**Arabidopsis thaliana At3g28670 (At3g28670)**

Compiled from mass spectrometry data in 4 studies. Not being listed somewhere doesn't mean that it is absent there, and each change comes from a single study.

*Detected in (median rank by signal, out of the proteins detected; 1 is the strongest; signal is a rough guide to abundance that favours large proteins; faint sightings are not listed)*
- root  rank 3200 of 7100 (2 studies, 3000 to 3300)
- seed  rank 3300 of 7800 (1 study)

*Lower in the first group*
- whole seedlings of Arabidopsis thaliana Col-0 grown 3 days in the dark; 96 h white light vs 0 h (etiolated): 95-fold (n=3)